**PAWR (Uncharacterized protein) in Gallus gallus**

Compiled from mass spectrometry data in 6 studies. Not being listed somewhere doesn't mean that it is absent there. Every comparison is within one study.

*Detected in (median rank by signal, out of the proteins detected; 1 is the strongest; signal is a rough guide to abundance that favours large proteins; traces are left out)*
• midbrain	no. 1400 of 5800 (1 study)
• embryonic fibroblasts	no. 1000 of 2300 (1 study)
• bursa of Fabricius (Gallus gallus with Reticuloendotheliosis virus)	no. 2100 of 5600 (1 study)

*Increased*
• day 15 vs day 1 of chondrogenic culture [chondrogenic micromass cultures from chicken embryonic limb bud chondroprogenitor cells]: 2.6-fold (n=3)

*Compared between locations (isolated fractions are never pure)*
• migrasomes (collagen) vs cell body [Gallus gallus embryo cells]: 1.4-fold lower (n=3)
• migrasomes (trypsin) vs cell body [Gallus gallus embryo cells]: 1.9-fold lower (n=2)

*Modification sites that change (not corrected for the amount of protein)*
• S248 phosphorylation (F1NA74): diapause (cold storage at 16 °C for about a week) vs fresh [chicken embryos (blastoderm)]: 1.7-fold higher (n=3)
• S248 phosphorylation (F1NA74): 4 h incubation at 37.8 °C vs diapause [chicken embryos (blastoderm)]: 1.8-fold lower (n=3)